Title: Bacillus subtilis Polyketide biosynthesis malonyl CoA-acyl carrier protein transacylase PksC (pksC)

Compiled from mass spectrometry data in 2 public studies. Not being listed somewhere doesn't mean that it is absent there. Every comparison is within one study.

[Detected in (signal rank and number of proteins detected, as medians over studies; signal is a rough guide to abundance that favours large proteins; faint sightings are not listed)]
* pellicle biofilm [rank 800 of 2500 (1 study)]

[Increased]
* transition phase vs late exponential phase, (p)ppGpp0 mutant [Bacillus subtilis 168 cells grown in LB]: quantified only in ppGpp0 transition (n=4)
* 20 h vs 8 h of biofilm growth [pellicle biofilm of Bacillus subtilis NCIB 3610]: 1.9x (n=3)